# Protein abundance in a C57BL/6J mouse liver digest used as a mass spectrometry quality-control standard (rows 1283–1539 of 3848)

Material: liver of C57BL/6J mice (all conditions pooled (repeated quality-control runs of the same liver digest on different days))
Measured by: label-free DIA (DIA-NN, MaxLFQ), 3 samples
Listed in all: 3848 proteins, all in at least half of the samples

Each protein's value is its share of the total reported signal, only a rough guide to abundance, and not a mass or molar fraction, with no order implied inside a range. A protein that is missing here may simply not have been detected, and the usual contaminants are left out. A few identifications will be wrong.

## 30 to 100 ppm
Abca9 ATP-binding cassette sub-family A member 9
Abcc6 ATP-binding cassette sub-family C member 6
Acsm3 Acyl-coenzyme A synthetase ACSM3, mitochondrial
Acyp1 Acylphosphatase-1
Adss2 Adenylosuccinate synthetase isozyme 2
Afg3l2 Mitochondrial inner membrane m-AAA protease component AFG3L2
Ahsg Alpha-2-HS-glycoprotein
Akr1e2 1,5-anhydro-D-fructose reductase
Ap1g1 AP-1 complex subunit gamma-1
Apex1 DNA repair nuclease/redox regulator APEX1
Api5 Apoptosis inhibitor 5
Apmap Adipocyte plasma membrane-associated protein
Apob Apolipoprotein B-100
Apool MICOS complex subunit Mic27
Arf4 ADP-ribosylation factor 4
Arl8a ADP-ribosylation factor-like protein 8A
Arpc1b Actin-related protein 2/3 complex subunit 1B
Asah1 Acid ceramidase
Atg3 Ubiquitin-like-conjugating enzyme ATG3
Atp6v1b2 V-type proton ATPase subunit B, brain isoform
Bzw1 eIF5-mimic protein 2
Ca2 Carbonic anhydrase 2
Caprin1 Caprin-1
Ccdc47 PAT complex subunit CCDC47
Cd1d1 Antigen-presenting glycoprotein CD1d1
Cenpv Centromere protein V
Cfl2 Cofilin-2
Cgnl1 Cingulin-like protein 1
Chmp2a Charged multivesicular body protein 2a
Ckb Creatine kinase B-type
Clpp ATP-dependent Clp protease proteolytic subunit, mitochondrial
Clpx ATP-dependent clpX-like chaperone, mitochondrial
Cltb Clathrin light chain B
Col4a1 Collagen alpha-1(IV) chain
Copg1 Coatomer subunit gamma-1
Cops4 COP9 signalosome complex subunit 4
Coq6 Ubiquinone biosynthesis monooxygenase COQ6, mitochondrial
Cox7a1 Cytochrome c oxidase subunit 7A1, mitochondrial
Crat Carnitine O-acetyltransferase
Creg1 Protein CREG1
Crk Adapter molecule crk
Cryl1 Lambda-crystallin homolog
Csde1 Cold shock domain-containing protein E1
Cttn Src substrate cortactin
Cuta Protein CutA
Cutc Copper homeostasis protein cutC homolog
Cyp2d9 Cytochrome P450 2D9
Cyp4b1 Cytochrome P450 4B1
Czib CXXC motif containing zinc binding protein
Ddx39b Spliceosome RNA helicase Ddx39b
Ddx6 Probable ATP-dependent RNA helicase DDX6
Dhrs11 Dehydrogenase/reductase SDR family member 11
Dhx9 ATP-dependent RNA helicase A
Dnajc11 DnaJ homolog subfamily C member 11
Dnm1l Dynamin-1-like protein
Dnm2 Dynamin-2
Dpp3 Dipeptidyl peptidase 3
Dpysl2 Dihydropyrimidinase-related protein 2
Drg2 Developmentally-regulated GTP-binding protein 2
Eif1 Eukaryotic translation initiation factor 1
Eif2a Eukaryotic translation initiation factor 2A
Eif2s2 Eukaryotic translation initiation factor 2 subunit 2
Eif3h Eukaryotic translation initiation factor 3 subunit H
Eif3k Eukaryotic translation initiation factor 3 subunit K
Eif3l Eukaryotic translation initiation factor 3 subunit L
Eif4g1 Eukaryotic translation initiation factor 4 gamma 1
Eif5 Eukaryotic translation initiation factor 5
Eif5b Eukaryotic translation initiation factor 5B
Erp29 Endoplasmic reticulum resident protein 29
Esyt2 Extended synaptotagmin-2
Etnppl Ethanolamine-phosphate phospho-lyase
Eva1a Protein eva-1 homolog A
F11r Junctional adhesion molecule A
Faf2 FAS-associated factor 2
Farsa Phenylalanine--tRNA ligase alpha subunit
Fermt2 Fermitin family homolog 2
Fgb Fibrinogen beta chain
G3bp1 Ras GTPase-activating protein-binding protein 1
Gale UDP-glucose 4-epimerase
Galt Galactose-1-phosphate uridylyltransferase
Gars1 Glycine--tRNA ligase
Gch1 GTP cyclohydrolase 1
Gcsh Glycine cleavage system H protein, mitochondrial
Gda Guanine deaminase
Get3 ATPase GET3
Gfer FAD-linked sulfhydryl oxidase ALR
Glrx Glutaredoxin-1
Gm2a Ganglioside GM2 activator
Gmppb Mannose-1-phosphate guanylyltransferase catalytic subunit beta
Gmps GMP synthase [glutamine-hydrolyzing]
Gng12 Guanine nucleotide-binding protein G(I)/G(S)/G(O) subunit gamma-12
Gnpda1 Glucosamine-6-phosphate deaminase 1
Golga4 Golgin subfamily A member 4
Gpx4 Phospholipid hydroperoxide glutathione peroxidase GPX4
Gsdmd Gasdermin-D
Gusb Beta-glucuronidase
Hars1 Histidine--tRNA ligase, cytoplasmic
Hebp1 Heme-binding protein 1
Hm13 Signal peptide peptidase
Hnmt Histamine N-methyltransferase
Hnrnpul2 Heterogeneous nuclear ribonucleoprotein U-like protein 2
Hpgd 15-hydroxyprostaglandin dehydrogenase [NAD(+)]
Hpx Hemopexin
Hsd17b7 3-keto-steroid reductase/17-beta-hydroxysteroid dehydrogenase 7
Hspa1b Heat shock 70 kDa protein 1B
Hspg2 Basement membrane-specific heparan sulfate proteoglycan core protein
Htatip2 Protein HTATIP2
Idh3g Isocitrate dehydrogenase [NAD] subunit gamma 1, mitochondrial
Ilk Scaffold protein ILK
Impdh2 Inosine-5'-monophosphate dehydrogenase 2
Itga1 Integrin alpha-1
Lactb Serine beta-lactamase-like protein LACTB, mitochondrial
Lamp1 Lysosome-associated membrane glycoprotein 1
Lbr Delta(14)-sterol reductase LBR
Lgals3bp Galectin-3-binding protein
Lgmn Legumain
Lima1 LIM domain and actin-binding protein 1
Lonp2 Lon protease homolog 2, peroxisomal
Lpgat1 Acyl-CoA:lysophosphatidylglycerol acyltransferase 1
Lpp Lipoma-preferred partner homolog
Lsm3 U6 snRNA-associated Sm-like protein LSm3
Lum Lumican
Lyrm4 LYR motif-containing protein 4
M6pr Cation-dependent mannose-6-phosphate receptor
Macrod1 ADP-ribose glycohydrolase MACROD1
Man2a1 Alpha-mannosidase 2
Map2k1 Dual specificity mitogen-activated protein kinase kinase 1
Mars1 Methionine--tRNA ligase, cytoplasmic
Mavs Mitochondrial antiviral-signaling protein
Mbl2 Mannose-binding protein C
Mcfd2 Multiple coagulation factor deficiency protein 2 homolog
Mecr Enoyl-[acyl-carrier-protein] reductase, mitochondrial
Mia3 Transport and Golgi organization protein 1 homolog
Mix23 Protein MIX23
Mmab Corrinoid adenosyltransferase MMAB
Mrc1 Macrophage mannose receptor 1
Mrpl12 Large ribosomal subunit protein bL12m
Msmo1 Methylsterol monooxygenase 1
Mtfp1 Mitochondrial fission process protein 1
Mtnd1 NADH-ubiquinone oxidoreductase chain 1
Mtpn Myotrophin
Mydgf Myeloid-derived growth factor
Myo18a Unconventional myosin-XVIIIa
Nap1l4 Nucleosome assembly protein 1-like 4
Ndufb7 NADH dehydrogenase [ubiquinone] 1 beta subcomplex subunit 7
Ndufv3 NADH dehydrogenase [ubiquinone] flavoprotein 3, mitochondrial
Nfs1 Cysteine desulfurase
Nfu1 NFU1 iron-sulfur cluster scaffold homolog, mitochondrial
Nme3 Nucleoside diphosphate kinase 3
Nt5c 5'(3')-deoxyribonucleotidase, cytosolic type
Nucb1 Nucleobindin-1
Nudc Nuclear migration protein nudC
Nup210 Nuclear pore membrane glycoprotein 210
Nutf2 Nuclear transport factor 2
Ola1 Obg-like ATPase 1
Opa1 Dynamin-like GTPase OPA1, mitochondrial
Opa3 Optic atrophy 3 protein homolog
Osbpl1a Oxysterol-binding protein-related protein 1
Pacsin2 Protein kinase C and casein kinase substrate in neurons protein 2
Paics Bifunctional phosphoribosylaminoimidazole carboxylase/phosphoribosylaminoimidazole succinocarboxamide synthetase
Pals2 Protein PALS2
Pdap1 28 kDa heat- and acid-stable phosphoprotein
Pdhx Pyruvate dehydrogenase protein X component, mitochondrial
Pfkl ATP-dependent 6-phosphofructokinase, liver type
Phyhd1 Phytanoyl-CoA dioxygenase domain-containing protein 1
Pmpca Mitochondrial-processing peptidase subunit alpha
Pmpcb Mitochondrial-processing peptidase subunit beta
Ppcs Phosphopantothenate--cysteine ligase
Ppp1cb Serine/threonine-protein phosphatase PP1-beta catalytic subunit
Ppp1r7 Protein phosphatase 1 regulatory subunit 7
Prelp Prolargin
Prep Prolyl endopeptidase
Prkar1a cAMP-dependent protein kinase type I-alpha regulatory subunit
Prkar2a cAMP-dependent protein kinase type II-alpha regulatory subunit
Prpf19 Pre-mRNA-processing factor 19
Psmd5 26S proteasome non-ATPase regulatory subunit 5
Psmd9 26S proteasome non-ATPase regulatory subunit 9
Ptges3 Prostaglandin E synthase 3
Ptrh2 Peptidyl-tRNA hydrolase 2, mitochondrial
Pxmp2 Peroxisomal membrane protein 2
Q5EBG8 Uncharacterized protein C1orf50 homolog
Qars1 Glutamine--tRNA ligase
Rab6a Ras-related protein Rab-6A
Rab9a Ras-related protein Rab-9A
Ranbp1 Ran-specific GTPase-activating protein
Rbbp7 Histone-binding protein RBBP7
Rbm47 RNA-binding protein 47
Rbp4 Retinol-binding protein 4
Rmdn2 Regulator of microtubule dynamics protein 2
Rnps1 RNA-binding protein with serine-rich domain 1
Rpl29 Large ribosomal subunit protein eL29
Ruvbl2 RuvB-like 2
S100a13 Protein S100-A13
Samhd1 Deoxynucleoside triphosphate triphosphohydrolase SAMHD1
Sbds Ribosome maturation protein SBDS
Sdr39u1 Epimerase family protein SDR39U1
Sec61b Protein transport protein Sec61 subunit beta
Sec63 Translocation protein SEC63 homolog
Septin2 Septin-2
Serpina1b Alpha-1-antitrypsin 1-2
Serpinc1 Antithrombin-III
Sf3b1 Splicing factor 3B subunit 1
Sf3b3 Splicing factor 3B subunit 3
Sfxn5 Sideroflexin-5
Sgpl1 Sphingosine-1-phosphate lyase 1
Slc25a12 Electrogenic aspartate/glutamate antiporter SLC25A12, mitochondrial
Slc25a21 Mitochondrial 2-oxodicarboxylate carrier
Slc25a45 Solute carrier family 25 member 45
Slc67a1 Solute carrier family 22 member 18
Snrnp70 U1 small nuclear ribonucleoprotein 70 kDa
Snrpd1 Small nuclear ribonucleoprotein Sm D1
Sntb1 Beta-1-syntrophin
Spcs3 Signal peptidase complex subunit 3
Spta1 Spectrin alpha chain, erythrocytic 1
Sqle Squalene monooxygenase
Srm Spermidine synthase
Srp14 Signal recognition particle 14 kDa protein
Srp68 Signal recognition particle subunit SRP68
Srp9 Signal recognition particle 9 kDa protein
Srpra Signal recognition particle receptor subunit alpha
Steap4 Metalloreductase STEAP4
Sts Steryl-sulfatase
Sugct Succinyl-CoA:glutarate CoA-transferase
Synj2bp Synaptojanin-2-binding protein
Taco1 Translational activator of cytochrome c oxidase 1
Tardbp TAR DNA-binding protein 43
Tcea1 Transcription elongation factor A protein 1
Tial1 Nucleolysin TIAR
Timm50 Mitochondrial import inner membrane translocase subunit TIM50
Tinagl1 Tubulointerstitial nephritis antigen-like
Tm9sf2 Transmembrane 9 superfamily member 2
Tmed2 Transmembrane emp24 domain-containing protein 2
Tmem11 Transmembrane protein 11, mitochondrial
Tmem135 Transmembrane protein 135
Tmem14c Transmembrane protein 14C
Tmem33 Transmembrane protein 33
Tmpo Lamina-associated polypeptide 2, isoforms alpha/zeta
Tmx2 Thioredoxin-related transmembrane protein 2
Tomm40 Mitochondrial import receptor subunit TOM40 homolog
Top1 DNA topoisomerase 1
Tpm4 Tropomyosin alpha-4 chain
Tpp2 Tripeptidyl-peptidase 2
Txnrd2 Thioredoxin reductase 2, mitochondrial
U2af2 Splicing factor U2AF 65 kDa subunit
Ube2k Ubiquitin-conjugating enzyme E2 K
Ube2l3 Ubiquitin-conjugating enzyme E2 L3
Ubqln1 Ubiquilin-1
Ufc1 Ubiquitin-fold modifier-conjugating enzyme 1
Uggt1 UDP-glucose:glycoprotein glucosyltransferase 1
Uqcrh Cytochrome b-c1 complex subunit 6, mitochondrial
Uso1 General vesicular transport factor p115
Usp14 Ubiquitin carboxyl-terminal hydrolase 14
Vapb Vesicle-associated membrane protein-associated protein B
Vps26a Vacuolar protein sorting-associated protein 26A
Vps29 Vacuolar protein sorting-associated protein 29
Yars1 Tyrosine--tRNA ligase, cytoplasmic
Zmpste24 CAAX prenyl protease 1 homolog